## Uncharacterized protein (RAB1A) in Cavia porcellus

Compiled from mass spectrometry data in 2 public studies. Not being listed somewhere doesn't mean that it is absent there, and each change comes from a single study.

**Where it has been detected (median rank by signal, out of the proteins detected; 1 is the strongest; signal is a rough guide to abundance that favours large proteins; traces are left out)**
retina: rank 220 of 6600 (1 study)
choroid: rank 280 of 6700 (1 study)
cochlea: rank 190 of 1300 (1 study)
sclera: rank 1300 of 6100 (1 study)